Proteome of mouse oocytes matured in vitro to metaphase I [1-281 of 3664]

Fully grown mouse oocytes arrested in prophase I (germinal vesicle stage) were cultured for 7 hours in medium containing the DMSO vehicle, which allows them to resume meiosis and reach metaphase I. The study examined how oocytes store maternal mRNAs in a mitochondria-associated ribonucleoprotein compartment organized by the RNA-binding protein ZAR1. In a parallel condition, the CDK1 inhibitor RO-3306 kept oocytes in prophase arrest.

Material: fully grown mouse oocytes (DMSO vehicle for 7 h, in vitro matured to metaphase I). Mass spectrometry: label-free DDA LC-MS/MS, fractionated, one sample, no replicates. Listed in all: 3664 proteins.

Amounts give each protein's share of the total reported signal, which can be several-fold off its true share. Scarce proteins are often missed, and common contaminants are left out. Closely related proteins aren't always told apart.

Y-box-binding protein 2 (Ybx2): 3.2%; S-phase kinase-associated protein 1 (Skp1): 3.1%; Heat shock cognate 71 kDa protein (Hspa8): 2.9%; Heat shock protein HSP 90-alpha (Hsp90aa1): 2.9%; NACHT, LRR and PYD domains-containing protein 5 (Nlrp5): 2.5%; Zona pellucida sperm-binding protein 3 (Zp3): 2.2%; Tubulin alpha-1C chain (Tuba1c): 1.9%; Actin, cytoplasmic 2 (Actg1): 1.8%; Inactive protein-arginine deiminase type-6 (Padi6): 1.7%; Clathrin heavy chain 1 (Cltc): 1.6%.
L-lactate dehydrogenase B chain (Ldhb): 1.5%; Ubiquitin carboxyl-terminal hydrolase isozyme L1 (Uchl1): 1.3%; Zona pellucida sperm-binding protein 2 (Zp2): 1.3%; E3 ubiquitin-protein ligase UHRF1 (Uhrf1): 1.3%; Tubulin beta-4B chain (Tubb4b): 1.2%; DNA (cytosine-5)-methyltransferase 1 (Dnmt1): 1%; KH domain-containing protein 3 (Khdc3): 0.99%; Protein disulfide-isomerase A3 (Pdia3): 0.95%; Ubiquitin-ribosomal protein eS31 fusion protein (Rps27a/Ubc/Ubb/…): 0.92%; NACHT, LRR and PYD domains-containing protein 14 (Nlrp14): 0.91%.
Transducin-like enhancer protein 6 (Tle6): 0.9%; Beta-actin-like protein 2 (Actbl2): 0.87%; Peroxiredoxin-1 (Prdx1): 0.83%; 14-3-3 protein gamma (Ywhag): 0.81%; Endoplasmin (Hsp90b1): 0.81%; 14-3-3 protein zeta/delta (Ywhaz): 0.8%; 14-3-3 protein epsilon (Ywhae): 0.77%; Pyruvate kinase PKM (Pkm): 0.69%; Insulin-like growth factor 2 mRNA-binding protein 2 (Igf2bp2): 0.64%; Elongation factor 1-alpha 1 (Eef1a1): 0.6%.
Radixin (Rdx): 0.59%; Peroxisomal trans-2-enoyl-CoA reductase (Pecr): 0.54%; Phosphatidylethanolamine-binding protein 1 (Pebp1): 0.48%; Oocyte-expressed protein homolog (Ooep): 0.46%; Peroxiredoxin-2 (Prdx2): 0.43%; Protein SGT1 homolog (Sugt1): 0.43%; Peroxiredoxin-4 (Prdx4): 0.43%; 14-3-3 protein theta (Ywhaq): 0.42%; Zona pellucida sperm-binding protein 1 (Zp1): 0.41%; ATP-dependent RNA helicase DDX19A (Ddx19a): 0.41%.
Endoplasmic reticulum chaperone BiP (Hspa5): 0.41%; Cytosolic phospholipase A2 gamma (Pla2g4c): 0.39%; NACHT, LRR and PYD domains-containing protein 9B (Nlrp9b): 0.39%; Spindlin-1 (Spin1): 0.38%; Heat shock protein HSP 90-beta (Hsp90ab1): 0.38%; Calreticulin (Calr): 0.38%; 4-trimethylaminobutyraldehyde dehydrogenase (Aldh9a1): 0.37%; Tyrosine-protein kinase ABL1 (Abl1): 0.37%; Myosin-9 (Myh9): 0.37%; Tubulin beta-2A chain (Tubb2a): 0.36%.
NACHT, LRR and PYD domains-containing protein 4A (Nlrp4a): 0.36%; Hypoxia up-regulated protein 1 (Hyou1): 0.36%; Aldo-keto reductase family 1 member B1 (Akr1b1): 0.36%; 60 kDa heat shock protein, mitochondrial (Hspd1): 0.35%; Glyceraldehyde-3-phosphate dehydrogenase (Gapdh): 0.35%; Inactive 2'-5' oligoadenylate synthetase 1C (Oas1c): 0.34%; Major vault protein (Mvp): 0.33%; Heat shock 70 kDa protein 4 (Hspa4): 0.33%; Rho guanine nucleotide exchange factor 39 (Arhgef39): 0.33%; Glycogenin-1 (Gyg1): 0.33%.
Lysophospholipase D GDPD1 (Gdpd1): 0.32%; Nucleoplasmin-2 (Npm2): 0.28%; Translationally-controlled tumor protein (Tpt1): 0.28%; ATP-dependent RNA helicase DDX4 (Ddx4): 0.28%; Glucose-6-phosphate 1-dehydrogenase X (G6pdx): 0.28%; Cullin-associated NEDD8-dissociated protein 1 (Cand1): 0.27%; NACHT, LRR and PYD domains-containing protein 4F (Nlrp4f): 0.26%; Creatine kinase B-type (Ckb): 0.26%; ADP-sugar pyrophosphatase (Nudt5): 0.26%; Aldehyde dehydrogenase, mitochondrial (Aldh2): 0.25%.
Ras-related protein Rab-6A (Rab6a): 0.25%; Replication factor C subunit 4 (Rfc4): 0.24%; Fatty acid-binding protein 5 (Fabp5): 0.24%; Peptidyl-prolyl cis-trans isomerase A (Ppia): 0.23%; Guanine nucleotide-binding protein G(i) subunit alpha-2 (Gnai2): 0.23%; Transforming acidic coiled-coil-containing protein 3 (Tacc3): 0.22%; Superoxide dismutase [Cu-Zn] (Sod1): 0.22%; Zinc finger BED domain-containing protein 3 (Zbed3): 0.22%; Ras-related protein Rab-1A (Rab1a): 0.22%; 14-3-3 protein sigma (Sfn): 0.21%.
Heat shock protein 105 kDa (Hsph1): 0.21%; Alpha-aminoadipic semialdehyde dehydrogenase (Aldh7a1): 0.21%; Protein disulfide-isomerase (P4hb): 0.2%; Cofilin-1 (Cfl1): 0.2%; Calnexin (Canx): 0.19%; Nucleoside diphosphate kinase A (Nme1): 0.18%; Astacin-like metalloendopeptidase (Astl): 0.18%; Cullin-4B (Cul4b): 0.18%; Apoptosis-inducing factor 1, mitochondrial (Aifm1): 0.18%; DNA-directed RNA polymerases I, II, and III subunit RPABC3 (Polr2h): 0.18%.
Plastin-1 (Pls1): 0.18%; Nuclear migration protein nudC (Nudc): 0.16%; Peroxisomal N(1)-acetyl-spermine/spermidine oxidase (Paox): 0.16%; Gamma-glutamylcyclotransferase (Ggct): 0.16%; ADP/ATP translocase 4 (Slc25a31): 0.16%; Alpha-enolase (Eno1): 0.16%; 14-3-3 protein beta/alpha (Ywhab): 0.16%; T-complex protein 1 subunit gamma (Cct3): 0.15%; Eukaryotic initiation factor 4A-I (Eif4a1): 0.15%; Hsc70-interacting protein (St13): 0.15%.
Annexin A7 (Anxa7): 0.15%; T-complex protein 1 subunit theta (Cct8): 0.15%; 10 kDa heat shock protein, mitochondrial (Hspe1): 0.15%; Probable ATP-dependent RNA helicase DDX6 (Ddx6): 0.15%; Ras-related protein Rab-14 (Rab14): 0.15%; Adenylosuccinate synthetase isozyme 2 (Adss2): 0.15%; Large ribosomal subunit protein uL5 (Rpl11): 0.14%; Cytoplasmic dynein 1 heavy chain 1 (Dync1h1): 0.14%; Lambda-crystallin homolog (Cryl1): 0.14%; Cytochrome c oxidase subunit 4 isoform 1, mitochondrial (Cox4i1): 0.14%.
Glutathione S-transferase Mu 5 (Gstm5): 0.14%; Aldo-keto reductase family 1 member A1 (Akr1a1): 0.14%; Programmed cell death 6-interacting protein (Pdcd6ip): 0.14%; Profilin-1 (Pfn1): 0.14%; ATP synthase F(1) complex subunit alpha, mitochondrial (Atp5f1a): 0.14%; DnaJ homolog subfamily B member 6 (Dnajb6): 0.13%; Y-box-binding protein 3 (Ybx3): 0.13%; GTP-binding nuclear protein Ran (Ran): 0.13%; Phosphatidylinositol-3,5-bisphosphate 3-phosphatase MTMR14 (Mtmr14): 0.13%; Tubulin beta-6 chain (Tubb6): 0.13%.
Small ribosomal subunit protein uS13 (Rps18): 0.13%; Fructose-bisphosphate aldolase A (Aldoa): 0.13%; Acetyl-CoA acetyltransferase, mitochondrial (Acat1): 0.13%; Transketolase (Tkt): 0.13%; Transitional endoplasmic reticulum ATPase (Vcp): 0.13%; Eukaryotic translation initiation factor 5A-1 (Eif5a): 0.12%; Protein disulfide-isomerase A4 (Pdia4): 0.12%; Importin subunit beta-1 (Kpnb1): 0.12%; DNA damage-binding protein 1 (Ddb1): 0.12%; Calcium-regulated heat stable protein 1 (Carhsp1): 0.11%.
Ubiquitin-like modifier-activating enzyme 1 (Uba1): 0.11%; Adenosine 5'-monophosphoramidase HINT1 (Hint1): 0.11%; Nesprin-3 (Syne3): 0.11%; Ras GTPase-activating protein-binding protein 2 (G3bp2): 0.1%; Calmodulin-3 (Calm3/Calm2/Calm1): 0.1%; Dynamin-1-like protein (Dnm1l): 0.1%; Cullin-1 (Cul1): 0.1%; Endophilin-A2 (Sh3gl1): 0.1%; ATP synthase F(1) complex catalytic subunit beta, mitochondrial (Atp5f1b): 0.1%; Dihydrolipoyl dehydrogenase, mitochondrial (Dld): 0.099%.
Elongin-C (Eloc): 0.099%; Nuclear autoantigenic sperm protein (Nasp): 0.097%; Proliferating cell nuclear antigen (Pcna): 0.097%; 2-oxoglutarate dehydrogenase complex component E1 (Ogdh): 0.096%; ADP-ribosylation factor 5 (Arf5): 0.094%; Rab GDP dissociation inhibitor beta (Gdi2): 0.093%; Cytoplasmic dynein 2 heavy chain 1 (Dync2h1): 0.093%; F-actin-capping protein subunit alpha-1 (Capza1): 0.092%; DnaJ homolog subfamily A member 4 (Dnaja4): 0.091%; Rho GDP-dissociation inhibitor 1 (Arhgdia): 0.089%.
Large ribosomal subunit protein uL30 (Rpl7): 0.089%; Vesicle-fusing ATPase (Nsf): 0.089%; GDP-mannose 4,6 dehydratase (Gmds): 0.089%; Phosphoglycerate kinase 1 (Pgk1): 0.086%; Importin-5 (Ipo5): 0.085%; T-complex protein 1 subunit eta (Cct7): 0.085%; V-type proton ATPase subunit E 1 (Atp6v1e1): 0.083%; E3 ubiquitin-protein ligase MARCHF5 (Marchf5): 0.082%; Ubiquitin carboxyl-terminal hydrolase 9X (Usp9x): 0.082%; Stress-induced-phosphoprotein 1 (Stip1): 0.082%.
Nucleosome assembly protein 1-like 4 (Nap1l4): 0.081%; Acylamino-acid-releasing enzyme (Apeh): 0.081%; A-kinase anchor protein 12 (Akap12): 0.08%; Phospholipase A-2-activating protein (Plaa): 0.08%; L-lactate dehydrogenase C chain (Ldhc): 0.08%; DnaJ homolog subfamily A member 2 (Dnaja2): 0.079%; Large ribosomal subunit protein uL24 (Rpl26): 0.079%; Calcium uptake protein 1, mitochondrial (Micu1): 0.078%; Glucosidase 2 subunit beta (Prkcsh): 0.078%; ADP-ribosylation factor-like protein 8B (Arl8b): 0.077%.
Cytochrome c oxidase subunit 2 (Mtco2): 0.077%; Protein TANC2 (Tanc2): 0.077%; Non-selective voltage-gated ion channel VDAC3 (Vdac3): 0.077%; Tubulin beta-5 chain (Tubb5): 0.076%; Dolichyl-diphosphooligosaccharide--protein glycosyltransferase subunit 1 (Rpn1): 0.076%; Activator of 90 kDa heat shock protein ATPase homolog 1 (Ahsa1): 0.076%; Lon protease homolog, mitochondrial (Lonp1): 0.076%; Aflatoxin B1 aldehyde reductase member 2 (Akr7a2): 0.075%; Acidic leucine-rich nuclear phosphoprotein 32 family member B (Anp32b): 0.074%; Elongation factor 2 (Eef2): 0.074%.
RUN and FYVE domain-containing protein 1 (Rufy1): 0.074%; Lactadherin (Mfge8): 0.074%; Inactive 2'-5'-oligoadenylate synthase 1D (Oas1d): 0.074%; Pyrroline-5-carboxylate reductase 3 (Pycr3): 0.073%; Structural maintenance of chromosomes protein 1A (Smc1a): 0.073%; Glutathione S-transferase A4 (Gsta4): 0.072%; CDP-diacylglycerol--glycerol-3-phosphate 3-phosphatidyltransferase, mitochondrial (Pgs1): 0.072%; 26S proteasome non-ATPase regulatory subunit 9 (Psmd9): 0.072%; Protein disulfide-isomerase A6 (Pdia6): 0.071%; Exportin-2 (Cse1l): 0.071%.
NSFL1 cofactor p47 (Nsfl1c): 0.071%; DnaJ homolog subfamily C member 3 (Dnajc3): 0.071%; Protein VAC14 homolog (Vac14): 0.071%; Developmental pluripotency-associated protein 5A (Dppa5a/Dppa5b): 0.07%; ADP/ATP translocase 1 (Slc25a4): 0.07%; Heterogeneous nuclear ribonucleoprotein A3 (Hnrnpa3): 0.07%; WD repeat-containing protein 1 (Wdr1): 0.069%; Ras-related protein Rab-10 (Rab10): 0.069%; Malate dehydrogenase, mitochondrial (Mdh2): 0.069%; Transcription factor BTF3 homolog 4 (Btf3l4): 0.068%.
Glucose-6-phosphate isomerase (Gpi): 0.068%; T-complex protein 1 subunit beta (Cct2): 0.068%; Annexin A6 (Anxa6): 0.068%; T-complex protein 1 subunit delta (Cct4): 0.068%; Ubiquitin thioesterase OTUB1 (Otub1): 0.067%; Peptidyl-prolyl cis-trans isomerase B (Ppib): 0.067%; Guanine deaminase (Gda): 0.067%; Regucalcin (Rgn): 0.066%; Oogenesin-3 (Oog3): 0.066%; Myosin-11 (Myh11): 0.065%.
26S proteasome regulatory subunit 7 (Psmc2): 0.065%; Serine/threonine-protein phosphatase PGAM5, mitochondrial (Pgam5): 0.064%; ADP-ribosylation factor 1 (Arf1/Arf3): 0.064%; Hydroxyacyl-coenzyme A dehydrogenase, mitochondrial (Hadh): 0.064%; Cofilin-2 (Cfl2): 0.063%; Amino acid transporter heavy chain SLC3A2 (Slc3a2): 0.063%; Alpha-actinin-4 (Actn4): 0.063%; Citron Rho-interacting kinase (Cit): 0.062%; T-complex protein 1 subunit zeta (Cct6a): 0.062%; Vesicle-associated membrane protein-associated protein A (Vapa): 0.061%.
Mitochondrial import inner membrane translocase subunit TIM44 (Timm44): 0.061%; MICOS complex subunit Mic60 (Immt): 0.06%; Small ribosomal subunit protein eS1 (Rps3a): 0.06%; Protein NipSnap homolog 2 (Nipsnap2): 0.06%; Ubiquitin-conjugating enzyme E2 K (Ube2k): 0.059%; Bifunctional glutamate/proline--tRNA ligase (Eprs1): 0.059%; Solute carrier family 25 member 3 (Slc25a3): 0.059%; Eukaryotic translation initiation factor 2 subunit 2 (Eif2s2): 0.059%; DnaJ homolog subfamily C member 9 (Dnajc9): 0.059%; Coatomer subunit alpha (Copa): 0.059%.
E3 ubiquitin-protein ligase RNF114 (Rnf114): 0.058%; Cyclin-dependent kinase 9 (Cdk9): 0.058%; Phosphatidylinositol-3-phosphatase SAC1 (Sacm1l): 0.057%; Squalene synthase (Fdft1): 0.057%; Regulator of microtubule dynamics protein 3 (Rmdn3): 0.056%; Nexilin (Nexn): 0.056%; Nascent polypeptide-associated complex subunit alpha, muscle-specific form (Naca): 0.056%; Tubulin alpha-3 chain (Tuba3a): 0.055%; Ras-related protein Rab-1B (Rab1b): 0.055%; Malate dehydrogenase, cytoplasmic (Mdh1): 0.055%.
Phenylalanine--tRNA ligase beta subunit (Farsb): 0.055%; Small ribosomal subunit protein uS10 (Rps20): 0.054%; Non-selective voltage-gated ion channel VDAC1 (Vdac1): 0.054%; Tubulin alpha-4A chain (Tuba4a): 0.054%; Protein LSM14 homolog B (Lsm14b): 0.054%; Stress-70 protein, mitochondrial (Hspa9): 0.053%; Dihydrolipoyllysine-residue acetyltransferase component of pyruvate dehydrogenase complex, mitochondrial (Dlat): 0.053%; Golgi resident protein GCP60 (Acbd3): 0.053%; 26S proteasome non-ATPase regulatory subunit 5 (Psmd5): 0.053%; Exopolyphosphatase PRUNE1 (Prune1): 0.053%.
Thioredoxin domain-containing protein 5 (Txndc5): 0.052%; T-complex protein 1 subunit epsilon (Cct5): 0.052%; Arginase-2, mitochondrial (Arg2): 0.052%; Parkinson disease protein 7 homolog (Park7): 0.052%; Fructose-1,6-bisphosphatase 1 (Fbp1): 0.052%; Very-long-chain enoyl-CoA reductase (Tecr): 0.052%; Ras-related protein Rab-11B (Rab11b): 0.052%; Glutamine amidotransferase-like class 1 domain-containing protein 3, mitochondrial (Gatd3): 0.051%; Elongation factor 1-delta (Eef1d): 0.051%; Cysteine dioxygenase type 1 (Cdo1): 0.051%.
Alpha-aminoadipic semialdehyde synthase, mitochondrial (Aass): 0.051%; Ras-related protein Rab-21 (Rab21): 0.05%; Ras-related protein Rab-7a (Rab7a): 0.05%; Cytochrome b5 (Cyb5a): 0.05%; Clusterin (Clu): 0.05%; Thioredoxin-like protein 1 (Txnl1): 0.049%; Polyadenylate-binding protein 1 (Pabpc1): 0.049%; V-type proton ATPase subunit B, brain isoform (Atp6v1b2): 0.048%; Glutamine--tRNA ligase (Qars1): 0.048%; NADH-cytochrome b5 reductase 3 (Cyb5r3): 0.048%.
Large ribosomal subunit protein eL22 (Rpl22): 0.048%; Serine/threonine-protein phosphatase 2A 65 kDa regulatory subunit A alpha isoform (Ppp2r1a): 0.048%; Platelet-activating factor acetylhydrolase IB subunit beta (Pafah1b1): 0.048%; Lysosome-associated membrane glycoprotein 1 (Lamp1): 0.047%; Peptidyl-prolyl cis-trans isomerase FKBP3 (Fkbp3): 0.047%; Histone H2B type 1-C/E/G (H2bc4/H2bc9/H2bc14/…): 0.047%; Inositol oxygenase (Miox): 0.047%; Spectrin beta chain, non-erythrocytic 1 (Sptbn1): 0.047%; Isocitrate dehydrogenase [NAD] subunit alpha, mitochondrial (Idh3a): 0.046%; Autophagy-related protein 13 (Atg13): 0.046%.
Eukaryotic translation initiation factor 4E type 1B (Eif4e1b): 0.046%.

Several of the most abundant proteins are oocyte-specific maternal-effect factors, including the subcortical maternal complex components Nlrp5, Ooep, Tle6, Padi6 and Khdc3, together with the mRNA-storage protein Ybx2. The zona pellucida glycoproteins Zp1, Zp2 and Zp3 also rank high, likely because the extracellular coat surrounding each oocyte was lysed along with the cell.